# Nuclear transport factor 2 (NUTF2) in Bos taurus [Q32KP9]

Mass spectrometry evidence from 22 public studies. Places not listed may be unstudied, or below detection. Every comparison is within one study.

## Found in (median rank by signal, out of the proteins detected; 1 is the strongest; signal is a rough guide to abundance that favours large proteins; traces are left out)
submandibular gland: #100 of 3100 (1 study)
testis: #340 of 4400 (1 study)
oocytes: #180 of 560 (1 study)
skeletal muscle: #230 of 940 (1 study)
vitreous humor: #310 of 1200 (1 study)
corpus luteum: #430 of 1700 (1 study)
anterior pituitary: #710 of 3800 (1 study)
MDBK cells (Bos taurus with Caprine alphaherpesvirus 1): #840 of 3100 (1 study)
blastocyst: #740 of 2300 (1 study)
MDBK cells: #880 of 3100 (1 study)
sperm: #680 of 1700 (3 studies, 560 to 910)
arcuate nucleus: #1100 of 4300 (1 study)
granulosa cells: #1400 of 4100 (1 study)
cerebral cortex: #780 of 1200 (1 study)
rumen epithelium: #1300 of 3000 (1 study)
kidney: #1800 of 5200 (1 study)
endometrial epithelial cells: #1100 of 1700 (1 study)
myoblasts: #2900 of 4800 (1 study)

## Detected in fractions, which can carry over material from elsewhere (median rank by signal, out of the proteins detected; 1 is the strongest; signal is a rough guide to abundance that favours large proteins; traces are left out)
lens cortex, soluble fraction: #130 of 710 (1 study)
uterine fluid, extracellular vesicles: #600 of 2100 (1 study)

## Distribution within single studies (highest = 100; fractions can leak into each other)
ovarian medulla decellularized extracellular matrix 100, ovarian cortex decellularized extracellular matrix 61, oviduct decellularized extracellular matrix 46, endometrium decellularized extracellular matrix 32

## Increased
conventional differentiation medium vs undifferentiated myoblasts in myoblast medium [primary bovine myoblast lines derived from skeletal muscle and expanded in culture]: 1.7-fold (n=2)